# EPSIN3 Clathrin interactor EPSIN 3, Arabidopsis thaliana

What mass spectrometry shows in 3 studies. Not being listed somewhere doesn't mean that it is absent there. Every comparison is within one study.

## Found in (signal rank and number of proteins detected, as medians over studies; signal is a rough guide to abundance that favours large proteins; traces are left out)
whole plant; #5300 of 10000 (1 study)

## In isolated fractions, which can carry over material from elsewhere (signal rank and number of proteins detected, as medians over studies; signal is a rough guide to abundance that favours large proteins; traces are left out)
cultured cells, clathrin-coated vesicles; #69 of 3400 (1 study)

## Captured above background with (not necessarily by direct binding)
TurboID-YFP-LTI6b pull-down vs no-bait background control, in cesa3je5 — streptavidin pull-downs from 5-day-old Arabidopsis thaliana whole seedlings — quantified only in je5 LTI6b bait (n=3)